== SAUSA300_1344, Putative DNA replication protein DnaD in Staphylococcus aureus ==

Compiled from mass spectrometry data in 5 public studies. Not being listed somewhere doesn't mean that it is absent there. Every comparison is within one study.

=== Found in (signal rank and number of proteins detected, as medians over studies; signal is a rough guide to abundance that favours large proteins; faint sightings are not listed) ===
- cultured cells; #980 of 1700 (4 studies, 830 to 1000)

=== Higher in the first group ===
- secreted proteins from Staphylococcus aureus USA300 LAC cultures grown in TSB | 16 h vs 3 h of growth | 2.7× (n=4)
- Staphylococcus aureus JE2 (MRSA) cultures grown on agar | growth on bovine serum vs growth on BHI | 3× (n=5)

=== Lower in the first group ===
- Staphylococcus aureus JE2 (MRSA) cultures grown on agar | growth in milk vs growth on bovine serum | 3.5× (n=5)